## Rp9 (RP9, pre-mRNA splicing factor) in Rattus norvegicus

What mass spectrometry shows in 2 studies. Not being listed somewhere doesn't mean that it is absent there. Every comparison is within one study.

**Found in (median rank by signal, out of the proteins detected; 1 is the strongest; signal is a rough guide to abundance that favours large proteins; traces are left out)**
  R28 cells: no. 2400 of 4200 (1 study)
  INS-1E cells: no. 6200 of 10000 (1 study)

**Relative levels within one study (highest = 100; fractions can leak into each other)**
  fractions of INS-1E cells: nucleus 100, membranes 34, whole 22, cytoplasm 2

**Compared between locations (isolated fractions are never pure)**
  Rattus norvegicus INS-1E cells | nucleus vs total lysate | 4.2× higher (n=3)